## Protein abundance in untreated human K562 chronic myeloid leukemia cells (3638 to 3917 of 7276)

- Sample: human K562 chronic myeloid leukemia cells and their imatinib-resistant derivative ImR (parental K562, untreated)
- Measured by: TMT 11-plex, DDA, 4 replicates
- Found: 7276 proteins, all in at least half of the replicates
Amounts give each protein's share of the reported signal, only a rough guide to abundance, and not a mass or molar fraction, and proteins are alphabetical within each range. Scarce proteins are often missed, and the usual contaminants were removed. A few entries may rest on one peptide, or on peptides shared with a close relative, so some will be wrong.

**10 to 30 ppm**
- ABHD11 (sn-1-specific diacylglycerol lipase ABHD11)
- ACOT13 (Acyl-coenzyme A thioesterase 13)
- ADGRE5 (Adhesion G protein-coupled receptor E5)
- ADPGK (ADP-dependent glucokinase)
- ALG3 (Dol-P-Man:Man(5)GlcNAc(2)-PP-Dol alpha-1,3-mannosyltransferase)
- ANAPC4 (Anaphase-promoting complex subunit 4)
- APAF1 (Apoptotic protease-activating factor 1)
- APLP2 (Amyloid beta precursor like protein 2)
- APTX (Aprataxin)
- ARG2 (Arginase-2, mitochondrial)
- ARHGEF10 (Rho guanine nucleotide exchange factor 10)
- ARHGEF11 (Rho guanine nucleotide exchange factor 11)
- ARNT (Aryl hydrocarbon receptor nuclear translocator)
- ASL (Argininosuccinate lyase)
- ATE1 (Arginyl-tRNA--protein transferase 1)
- ATP6V1D (V-type proton ATPase subunit D)
- B4GALT1 (Beta-1,4-galactosyltransferase 1)
- BANF1 (Barrier-to-autointegration factor)
- BID (BH3-interacting domain death agonist)
- BRCC3 (Lys-63-specific deubiquitinase BRCC36)
- BRPF3 (Bromodomain and PHD finger-containing protein 3)
- BUD13 (BUD13 homolog)
- C11orf54 (Ester hydrolase C11orf54)
- C2CD2L (Phospholipid transfer protein C2CD2L)
- CBL (E3 ubiquitin-protein ligase CBL)
- CCDC59 (Thyroid transcription factor 1-associated protein 26)
- CCDC88A (Girdin)
- CD36 (Platelet glycoprotein 4)
- CDAN1 (Codanin-1)
- CDC20 (Cell division cycle protein 20 homolog)
- CDC23 (Cell division cycle protein 23 homolog)
- CDCA2 (Cell division cycle-associated protein 2)
- CDIPT (CDP-diacylglycerol--inositol 3-phosphatidyltransferase)
- CDS2 (Phosphatidate cytidylyltransferase 2)
- CENPVL1 (Centromere protein V-like protein 1)
- CEP44 (Centrosomal protein of 44 kDa)
- CETN2 (Centrin-2)
- CLEC11A (C-type lectin domain family 11 member A)
- COPRS (Coordinator of PRMT5 and differentiation stimulator)
- COPS4 (COP9 signalosome complex subunit 4)
- COX20 (Cytochrome c oxidase assembly protein COX20, mitochondrial)
- CRELD2 (Protein disulfide isomerase CRELD2)
- CWC25 (Pre-mRNA-splicing factor CWC25 homolog)
- DBX2 (Homeobox protein DBX2)
- DCTN6 (Dynactin subunit 6)
- DDX11 (ATP-dependent DNA helicase DDX11)
- DEF6 (Differentially expressed in FDCP 6 homolog)
- DHRS7 (Dehydrogenase/reductase SDR family member 7)
- DHTKD1 (2-oxoadipate dehydrogenase complex component E1)
- DIABLO (Diablo IAP-binding mitochondrial protein)
- DOK1 (Docking protein 1)
- DOLPP1 (Dolichyldiphosphatase 1)
- DPH2 (2-(3-amino-3-carboxypropyl)histidine synthase subunit 2)
- DPH6 (Diphthine--ammonia ligase)
- DUS3L (tRNA-dihydrouridine(47) synthase [NAD(P)(+)]-like)
- EEF1E1 (Eukaryotic translation elongation factor 1 epsilon-1)
- ELL (RNA polymerase II elongation factor ELL)
- EMC4 (ER membrane protein complex subunit 4)
- EPHB4 (Ephrin type-B receptor 4)
- EPHX2 (Bifunctional epoxide hydrolase 2)
- ERGIC2 (Endoplasmic reticulum-Golgi intermediate compartment protein 2)
- ERI1 (3'-5' exoribonuclease 1)
- ERLEC1 (Endoplasmic reticulum lectin 1)
- ETFDH (Electron transfer flavoprotein-ubiquinone oxidoreductase, mitochondrial)
- EVI5 (Ecotropic viral integration site 5 protein homolog)
- FAM210B (Protein FAM210B, mitochondrial)
- FASTKD5 (FAST kinase domain-containing protein 5, mitochondrial)
- FBXO4 (F-box only protein 4)
- FBXO5 (F-box only protein 5)
- FBXW11 (F-box/WD repeat-containing protein 11)
- FCHO1 (F-BAR domain only protein 1)
- FKBP15 (FK506-binding protein 15)
- FLYWCH2 (FLYWCH family member 2)
- FN3K (Fructosamine-3-kinase)
- FNBP1L (Formin-binding protein 1-like)
- FRRS1 (Ferric-chelate reductase 1)
- FTL (Ferritin light chain)
- GATA1 (Erythroid transcription factor)
- GATD1 (Glutamine amidotransferase-like class 1 domain-containing protein 1)
- GBA1 (Lysosomal acid glucosylceramidase)
- GBP5 (Guanylate-binding protein 5)
- GCAT (2-amino-3-ketobutyrate coenzyme A ligase, mitochondrial)
- GOLPH3 (Golgi phosphoprotein 3)
- GPATCH1 (G patch domain-containing protein 1)
- GPATCH11 (G patch domain-containing protein 11)
- GPCPD1 (Glycerophosphocholine phosphodiesterase GPCPD1)
- GSTM3 (Glutathione S-transferase Mu 3)
- HDGFL3 (Hepatoma-derived growth factor-related protein 3)
- HEPH (Hephaestin)
- HERC1 (Probable E3 ubiquitin-protein ligase HERC1)
- HSPA13 (Heat shock 70 kDa protein 13)
- HTT (Huntingtin)
- IDI1 (Isopentenyl-diphosphate Delta-isomerase 1)
- ING3 (Inhibitor of growth protein 3)
- INTS4 (Integrator complex subunit 4)
- INTS7 (Integrator complex subunit 7)
- ISG20L2 (Interferon-stimulated 20 kDa exonuclease-like 2)
- ITPKA (Inositol-trisphosphate 3-kinase A)
- KAT7 (Histone acetyltransferase KAT7)
- KCNH2 (Voltage-gated inwardly rectifying potassium channel KCNH2)
- KCTD15 (BTB/POZ domain-containing protein KCTD15)
- KCTD9 (BTB/POZ domain-containing protein KCTD9)
- KEL (Kell blood group glycoprotein)
- KIAA2013 (Uncharacterized protein KIAA2013)
- KIF20A (Kinesin-like protein KIF20A)
- KIN (DNA/RNA-binding protein KIN17)
- KPNA6 (Importin subunit alpha-7)
- LAMTOR3 (Ragulator complex protein LAMTOR3)
- LCLAT1 (Lysocardiolipin acyltransferase 1)
- LDLRAP1 (Low density lipoprotein receptor adapter protein 1)
- LENG8 (Leukocyte receptor cluster member 8)
- LPIN3 (Phosphatidate phosphatase LPIN3)
- LRCH4 (Leucine-rich repeat and calponin homology domain-containing protein 4)
- LSM1 (U6 snRNA-associated Sm-like protein LSm1)
- LSM12 (Protein LSM12)
- MACO1 (Macoilin)
- MACROD1 (ADP-ribose glycohydrolase MACROD1)
- MADD (MAP kinase-activating death domain protein)
- MAIP1 (m-AAA protease-interacting protein 1, mitochondrial)
- MAN1A2 (Mannosyl-oligosaccharide 1,2-alpha-mannosidase IB)
- MAP3K20 (Mitogen-activated protein kinase kinase kinase 20)
- MAPK14 (Mitogen-activated protein kinase 14)
- MAZ (Myc-associated zinc finger protein)
- MEAK7 (MTOR-associated protein MEAK7)
- MED12 (Mediator of RNA polymerase II transcription subunit 12)
- MED24 (Mediator of RNA polymerase II transcription subunit 24)
- MFN1 (Mitofusin-1)
- MFSD1 (Lysosomal dipeptide transporter MFSD1)
- MITF (Microphthalmia-associated transcription factor)
- MKNK1 (MAP kinase-interacting serine/threonine-protein kinase 1)
- MMAB (Corrinoid adenosyltransferase MMAB)
- MRPL27 (Large ribosomal subunit protein bL27m)
- MRPL30 (Large ribosomal subunit protein uL30m)
- MRPL48 (Large ribosomal subunit protein mL48)
- MSMO1 (Methylsterol monooxygenase 1)
- MSRA (Mitochondrial peptide methionine sulfoxide reductase)
- MT-ND5 (NADH-ubiquinone oxidoreductase chain 5)
- MTMR12 (Myotubularin-related protein 12)
- MTMR3 (Phosphatidylinositol-3,5-bisphosphate 3-phosphatase MTMR3)
- NACC1 (Nucleus accumbens-associated protein 1)
- NAPA (Alpha-soluble NSF attachment protein)
- NCEH1 (Neutral cholesterol ester hydrolase 1)
- NCOA4 (Nuclear receptor coactivator 4)
- NDRG1 (Protein NDRG1)
- NDUFC2 (NADH dehydrogenase [ubiquinone] 1 subunit C2)
- NEDD4L (E3 ubiquitin-protein ligase NEDD4-like)
- NELFB (Negative elongation factor B)
- NEMP1 (Nuclear envelope integral membrane protein 1)
- NEURL4 (Neuralized-like protein 4)
- NFIC (Nuclear factor 1 C-type)
- NFYB (Nuclear transcription factor Y subunit beta)
- NME7 (Nucleoside diphosphate kinase homolog 7)
- NSMCE2 (E3 SUMO-protein ligase NSE2)
- NSMCE4A (Non-structural maintenance of chromosomes element 4 homolog A)
- NSUN4 (5-cytosine rRNA methyltransferase NSUN4)
- NTPCR (Cancer-related nucleoside-triphosphatase)
- NUDT1 (Oxidized purine nucleoside triphosphate hydrolase)
- NUDT12 (NAD-capped RNA hydrolase NUDT12)
- ODF2 (Outer dense fiber protein 2)
- OSBPL6 (Oxysterol-binding protein-related protein 6)
- OTC (Ornithine transcarbamylase, mitochondrial)
- OTUD7B (OTU domain-containing protein 7B)
- OVCA2 (Esterase OVCA2)
- OXR1 (Oxidation resistance protein 1)
- PAN3 (PAN2-PAN3 deadenylation complex subunit PAN3)
- PAXX (Protein PAXX)
- PCCB (Propionyl-CoA carboxylase beta chain, mitochondrial)
- PCIF1 (mRNA (2'-O-methyladenosine-N(6)-)-methyltransferase)
- PCYOX1L (Prenylcysteine oxidase 1-like)
- PDPK1 (3-phosphoinositide-dependent protein kinase 1)
- PEF1 (Peflin)
- PER3 (Period circadian protein homolog 3)
- PHRF1 (PHD and RING finger domain-containing protein 1)
- PIK3CD (Phosphatidylinositol 4,5-bisphosphate 3-kinase catalytic subunit delta isoform)
- PIK3R1 (Phosphatidylinositol 3-kinase regulatory subunit alpha)
- PNPLA2 (Patatin-like phospholipase domain-containing protein 2)
- POGLUT3 (Protein O-glucosyltransferase 3)
- POLB (DNA polymerase beta)
- POLR3D (DNA-directed RNA polymerase III subunit RPC4)
- PPFIA1 (Liprin-alpha-1)
- PPFIBP1 (Liprin-beta-1)
- PPIL3 (Peptidyl-prolyl cis-trans isomerase-like 3)
- PPP1R9B (Neurabin-2)
- PPP2R5A (Serine/threonine-protein phosphatase 2A 56 kDa regulatory subunit alpha isoform)
- PTPN7 (Tyrosine-protein phosphatase non-receptor type 7)
- PUS7L (Pseudouridylate synthase PUS7L)
- RAB24 (Ras-related protein Rab-24)
- RANBP10 (Ran-binding protein 10)
- RB1CC1 (RB1-inducible coiled-coil protein 1)
- RBM33 (RNA-binding protein 33)
- RIOK3 (Serine/threonine-protein kinase RIO3)
- RLF (Zinc finger protein Rlf)
- RNASEH2C (Ribonuclease H2 subunit C)
- RNF25 (E3 ubiquitin-protein ligase RNF25)
- RPAP2 (Putative RNA polymerase II subunit B1 CTD phosphatase RPAP2)
- RPS6KB2 (Ribosomal protein S6 kinase beta-2)
- RPUSD4 (Pseudouridylate synthase RPUSD4, mitochondrial)
- RRAGA (Ras-related GTP-binding protein A)
- RRAS2 (Ras-related protein R-Ras2)
- RRP7A (Ribosomal RNA-processing protein 7 homolog A)
- RTN4IP1 (NAD(P)H oxidoreductase RTN4IP1, mitochondrial)
- RUFY1 (RUN and FYVE domain-containing protein 1)
- RXRB (Retinoic acid receptor RXR-beta)
- SARG (Specifically androgen-regulated gene protein)
- SBNO2 (Protein strawberry notch homolog 2)
- SCPEP1 (Retinoid-inducible serine carboxypeptidase)
- SENP1 (Sentrin-specific protease 1)
- SENP3 (Sentrin-specific protease 3)
- SERF2 (Small EDRK-rich factor 2)
- SERPING1 (Plasma protease C1 inhibitor)
- SETD3 (Actin-histidine N-methyltransferase)
- SFN (14-3-3 protein sigma)
- SIPA1 (Signal-induced proliferation-associated protein 1)
- SLC12A9 (Solute carrier family 12 member 9)
- SLC25A19 (Mitochondrial thiamine pyrophosphate carrier)
- SLC25A20 (Mitochondrial carnitine/acylcarnitine carrier protein)
- SLC30A9 (Proton-coupled zinc antiporter SLC30A9, mitochondrial)
- SLC33A1 (Acetyl-coenzyme A transporter 1)
- SLC35A4 (SLC35A4 upstream open reading frame protein)
- SNAPC4 (snRNA-activating protein complex subunit 4)
- SNRNP27 (U4/U6.U5 small nuclear ribonucleoprotein 27 kDa protein)
- SOAT1 (Sterol O-acyltransferase 1)
- SRCAP (Helicase SRCAP)
- SRP19 (Signal recognition particle 19 kDa protein)
- ST3GAL2 (CMP-N-acetylneuraminate-beta-galactosamide-alpha-2,3-sialyltransferase 2)
- STARD10 (START domain-containing protein 10)
- SUDS3 (Sin3 histone deacetylase corepressor complex component SDS3)
- SUGP1 (SURP and G-patch domain-containing protein 1)
- TAF5L (TAF5-like RNA polymerase II p300/CBP-associated factor-associated factor 65 kDa subunit 5L)
- TARBP2 (RISC-loading complex subunit TARBP2)
- TCIRG1 (V-type proton ATPase 116 kDa subunit a 3)
- TEC (Tyrosine-protein kinase Tec)
- TFPI (Tissue factor pathway inhibitor)
- THBS4 (Thrombospondin-4)
- TIPIN (TIMELESS-interacting protein)
- TMSB10 (Thymosin beta-10)
- TMX4 (Thioredoxin-related transmembrane protein 4)
- TOMM22 (Mitochondrial import receptor subunit TOM22 homolog)
- TOR1A (Torsin-1A)
- TP53RK (EKC/KEOPS complex subunit TP53RK)
- TRAF6 (TNF receptor-associated factor 6)
- TRAPPC10 (Trafficking protein particle complex subunit 10)
- TRAPPC3 (Trafficking protein particle complex subunit 3)
- TRAPPC9 (Trafficking protein particle complex subunit 9)
- TRIM11 (E3 ubiquitin-protein ligase TRIM11)
- TRIT1 (tRNA dimethylallyltransferase)
- TTI1 (TELO2-interacting protein 1 homolog)
- TTK (Dual specificity protein kinase TTK)
- TUBGCP3 (Gamma-tubulin complex component 3)
- TWSG1 (Twisted gastrulation protein homolog 1)
- UBE2G1 (Ubiquitin-conjugating enzyme E2 G1)
- UBE2I (SUMO-conjugating enzyme UBC9)
- UBE2K (Ubiquitin-conjugating enzyme E2 K)
- UBN2 (Ubinuclein-2)
- UBQLN2 (Ubiquilin-2)
- UBR3 (E3 ubiquitin-protein ligase UBR3)
- UBXN6 (UBX domain-containing protein 6)
- UCK2 (Uridine-cytidine kinase 2)
- USP36 (Ubiquitin carboxyl-terminal hydrolase 36)
- VBP1 (Prefoldin subunit 3)
- VPS53 (Vacuolar protein sorting-associated protein 53 homolog)
- VPS72 (Vacuolar protein sorting-associated protein 72 homolog)
- VTA1 (Vacuolar protein sorting-associated protein VTA1 homolog)
- WDR4 (tRNA (guanine-N(7)-)-methyltransferase non-catalytic subunit WDR4)
- WDR73 (Integrator complex assembly factor WDR73)
- WDR91 (WD repeat-containing protein 91)
- XPO6 (Exportin-6)
- YIPF4 (Protein YIPF4)
- YJU2 (Splicing factor YJU2)
- ZDHHC5 (Palmitoyltransferase ZDHHC5)
- ZFPM1 (Zinc finger protein ZFPM1)
- ZKSCAN1 (Zinc finger protein with KRAB and SCAN domains 1)
- ZMYM1 (Zinc finger MYM-type protein 1)
- ZNF106 (Zinc finger protein 106)
- ZNF131 (Zinc finger protein 131)
- ZNF428 (Zinc finger protein 428)
- ZNF451 (E3 SUMO-protein ligase ZNF451)
- ZNF574 (Zinc finger protein 574)
- ZNF687 (Zinc finger protein 687)
- ZNRD2 (Protein ZNRD2)